# REV3L (DNA polymerase zeta catalytic subunit), Homo sapiens [O60673]

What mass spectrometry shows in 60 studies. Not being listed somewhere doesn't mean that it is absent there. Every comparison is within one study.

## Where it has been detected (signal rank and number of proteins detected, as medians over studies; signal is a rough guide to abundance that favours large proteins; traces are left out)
• D283 Med cells: rank 1200 of 9600 (1 study)
• colon organoids: rank 1100 of 7500 (1 study)
• iPSC-derived astrocytes (Homo sapiens with JC polyomavirus): rank 1400 of 7600 (1 study)
• T-ALL cells: rank 1500 of 7500 (1 study)
• WM239A cells: rank 1900 of 7200 (1 study)
• transplanted colon organoids: rank 1800 of 4700 (1 study)
• ACH-3P cells: rank 1600 of 2600 (1 study)
• colon goblet cells: rank 2800 of 6800 (1 study)
• Caco-2 cells: rank 2600 of 5200 (1 study)
• mesenchymal stem cells: rank 3100 of 6300 (1 study)
• hCMEC/D3 cells: rank 2200 of 3200 (1 study)
• RKO cells: rank 3300 of 6300 (2 studies, 3000 to 3700)
• urinary bladder: rank 2900 of 4600 (1 study)
• SEM cells: rank 4000 of 8100 (1 study)
• SUM159PT cells: rank 4100 of 7200 (1 study)
• MCF7 cells: rank 3800 of 6000 (2 studies, 1800 to 5800)
• MD55A3 cells: rank 4300 of 7700 (1 study)
• SW620 cells: rank 4400 of 7200 (1 study)
• Mast97 cells: rank 5000 of 8700 (1 study)
• lung: rank 5100 of 8800 (1 study)
• PANC-1 cells: rank 5100 of 8600 (1 study)
• KCNR cells: rank 5200 of 8700 (1 study)
• BT-20 cells: rank 5000 of 8100 (1 study)
• HFFF-TERT fibroblasts (Homo sapiens with human cytomegalovirus): rank 4800 of 7300 (1 study)
• MAST109 cells: rank 5300 of 8700 (1 study)
• SH-SY5Y cells: rank 5300 of 8700 (3 studies, 2100 to 5400)
• Jurkat cells: rank 5200 of 7700 (1 study)
• lymphoma cell lines: rank 5800 of 9100 (1 study)
• HEK293 cells: rank 5800 of 8700 (3 studies, 5500 to 5800)
• HepG2 cells: rank 5700 of 8200 (1 study)
• Merkel cell carcinoma xenograft tumor (Homo sapiens with Mus musculus): rank 6800 of 11000 (1 study)
• 1321N1 cells: rank 7300 of 11000 (1 study)
• SK-MEL-28 cells: rank 7500 of 11000 (1 study)

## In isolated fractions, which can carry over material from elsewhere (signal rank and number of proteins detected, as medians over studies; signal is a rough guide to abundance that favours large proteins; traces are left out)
• MDA-MB-231 cells, mitochondria: rank 600 of 2100 (1 study)

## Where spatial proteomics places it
• nucleus: NCI-H2009 cells, HEK293 cells
• nucleus, including speckles: HCC827 cells
• nucleus, including nucleolus: U251 cells

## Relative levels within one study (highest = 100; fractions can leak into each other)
• MCF7 cells 100, LCC2 cells 79, BT-549 cells 76, HCC1954 cells 67, down to SK-BR-3 cells 47
• MCF7 cells 100, BT-20 cells 88, CAL-51 cells 73, HCC1143 cells 65, down to MDA-MB-157 cells 45
• KARPAS-45 cells 100, ALL-PO cells 93, MOLT-17 cells 90, DND-41 cells 83, down to NALM-16 cells 29

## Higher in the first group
• 6 Gy irradiation (48 h) vs untreated, in PBRM1 knockout cells — human 1BR3-hTERT immortalized fibroblasts — 2× (n=2)
• EBV infection (2 days) vs uninfected — primary B cells isolated from human peripheral blood and cultured — 1.6× (n=3)
• EBV infection (4 days) vs uninfected — primary B cells isolated from human peripheral blood and cultured — 1.7× (n=3)
• EBV infection (7 days) vs uninfected — primary B cells isolated from human peripheral blood and cultured — 1.8× (n=3)
• Sendai virus (8 h) vs uninfected — human fibroblast cells — 1.4× (n=2)
• auxin-induced UPF1 depletion (18 h) vs DMSO — human HCT116 cells with auxin-inducible degron-tagged UPF1 — 1.8× (n=5)
• auxin-induced UPF1 depletion (24 h) vs DMSO — human HCT116 cells with auxin-inducible degron-tagged UPF1 — 1.6× (n=4)
• MG132 (from 2 h after infection) vs no MG132, in vaccinia virus infection at 12 h — human HFFF-TERT fibroblasts — 1.9× (n=3)
• day 14 of neuronal induction vs undifferentiated iPSCs — human iPSC-derived cells carrying doxycycline-inducible NGN2, cultured feeder-free — quantified only in Day 14 neurons (n=3)
• differentiation day 4 (96 h) vs proliferating myoblasts (day -1) — immortalized human KM155C25 skeletal muscle satellite cells — 1.4× (n=3)
• large cell neuroendocrine carcinoma vs adenocarcinoma — early-stage non-small cell lung cancer tumours — 2× (n=10)
• day 2 vs day 0 of adipogenic induction, no inhibitor — human mesenchymal stem cells during induced adipogenic differentiation — 1.8× (n=3)
• RMC-7977 (168 h) vs DMSO — human PANC-1 pancreatic cancer cells — 1.6× (n=3)
• BCH-HSP-C01 vs DMSO vehicle, in AP4B1 wild type cells — retinoic acid-differentiated human SH-SY5Y neuroblastoma cells — 1.7× (n=6)
• 500 nM decitabine vs untreated — human SKOV3-IP1 ovarian cancer cells — quantified only in decitabine (n=3)

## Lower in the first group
• hypoxia (1% O2, 1 week) vs normoxia (21% O2) — human HEK293 wild-type cells — 2.2× (n=3)
• doxycycline-induced SPG7 E409Q vs uninduced (DMSO) — human HEK cells with inducible His-tagged SPG7 — 1.7× (n=5)
• DMAG-17 (3 days) vs untreated — proliferative early-passage human IMR90 lung fibroblasts — quantified only in untreated (n=3)
• iPSC 201B7 vs parental dermal fibroblasts — human induced pluripotent stem cells 201B7 vs human dermal fibroblasts HDF1388 in culture — quantified only in Fibroblasts (n=3)
• doxycycline-induced CDS2 knockout vs DMSO vehicle — human OMM2.5 uveal melanoma cells expressing Cas9 with a doxycycline-inducible CDS2 sgRNA — 1.6× (n=3)

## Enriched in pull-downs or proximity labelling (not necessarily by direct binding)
• IRF9-TurboID vs TurboID-GFP, both with IFN-α2 for 120 min — streptavidin pull-downs of biotinylated proteins from human MRC-5/hTERT lung fibroblasts expressing TurboID fusions — quantified only in IRF9 120 min (n=3)
• C/EBPα p30-BirA vs BirA alone — neutravidin pull-downs of biotinylated proteins from human NB4 cells expressing BirA ligase — quantified only in p30-BirA (n=4)
• EZH2 ProtA-TurboID vs IgG control, after DMSO — human NCI-H69 small cell lung cancer cells — 5.9× (n=3)

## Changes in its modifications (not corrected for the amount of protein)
• S1030 phosphorylation (O60673): copanlisib plus subasumstat (24 h) vs vehicle control (24 h) — human pancreatic ductal adenocarcinoma cells — 1.7× lower (n=3)
• S1030 and/or T1041 phosphorylation (O60673): DYRK1A(WT)-SFB overexpression vs parental — human RPE-1 retinal pigment epithelial cells — 2.9× lower (n=4)
• S1030 and/or T1041 phosphorylation (O60673): kinase-dead DYRK1A(K188R)-SFB vs wild-type DYRK1A-SFB overexpression — human RPE-1 retinal pigment epithelial cells — 2.4× higher (n=4)
• S1119 phosphorylation (O60673): 10% serum (10 min) vs untreated — human cardiac myocytes (HCM) in culture — 12× higher (n=4)
• S1119 phosphorylation (O60673): cisplatin for 24 h vs untreated, V5 control cells — human OVCAR5 ovarian cancer cells — 1.8× higher (n=4)
• S1119 phosphorylation (O60673): cisplatin for 24 h vs untreated, V5-CT45 cells — human OVCAR5 ovarian cancer cells — 2.2× higher (n=4)
• S1305 phosphorylation (O60673): 10% serum (10 min) vs untreated — human cardiac myocytes (HCM) in culture — 2.4× lower (n=4)
• S1497 phosphorylation (O60673): 10% serum (10 min) vs untreated — human cardiac myocytes (HCM) in culture — 6.3× higher (n=4)
• S1724 phosphorylation (O60673): 2 µM rosiglitazone vs solvent control — differentiated human SGBS adipocytes at day 12 — 1.6× lower (n=4)
• S1983 phosphorylation (O60673): USP7 inhibitor (2 h) vs untreated — human retinal pigment epithelial cells — 1.5× lower (n=3)
• S1983 phosphorylation (O60673): USP7 inhibitor (4 h) vs untreated — human retinal pigment epithelial cells — 1.3× lower (n=2)
• S1983 phosphorylation (O60673): okadaic acid vs untreated — human retinal pigment epithelial cells — 1.4× lower (n=3)
• S2171 phosphorylation (O60673): 10% serum (10 min) vs untreated — human cardiac myocytes (HCM) in culture — 3.8× lower (n=4)
• S2174 phosphorylation (O60673): 10% serum (10 min) vs untreated — human BT-474 cells — 4.2× lower (n=4)
• T1041 phosphorylation (O60673): vvDD-IL2 vaccinia virus infection vs mock — human PANC-1 pancreatic carcinoma cells — 1.7× lower (n=4)